## Corticosterone versus vehicle for 3 h in cultured mouse cells at 31 h of a time course

Cultured mouse cells received corticosterone or DMSO vehicle for 3 h, starting 31 h into a time course. Corticosterone activates the glucocorticoid receptor, a ligand-dependent transcription factor. Its pulses help synchronise the circadian clocks of individual cells.

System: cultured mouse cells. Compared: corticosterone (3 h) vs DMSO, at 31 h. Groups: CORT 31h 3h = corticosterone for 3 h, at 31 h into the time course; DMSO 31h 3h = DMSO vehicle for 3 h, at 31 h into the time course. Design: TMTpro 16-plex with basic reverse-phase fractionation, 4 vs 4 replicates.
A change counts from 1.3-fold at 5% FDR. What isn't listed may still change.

Of 5990 proteins compared, 3 were higher and none lower in “CORT 31h 3h” than in “DMSO 31h 3h”.

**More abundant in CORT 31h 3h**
- Adamts1 – A disintegrin and metalloproteinase with thrombospondin motifs 1  3.2x
- Tsc22d3 – TSC22 domain family protein 3  1.8x
- Serpina3n – Serine protease inhibitor A3N  1.7x

The proteins raised are well-known glucocorticoid-induced genes: TSC22D3 (GILZ), serpin A3N and ADAMTS1. At this short exposure, the whole proteome otherwise changes very little.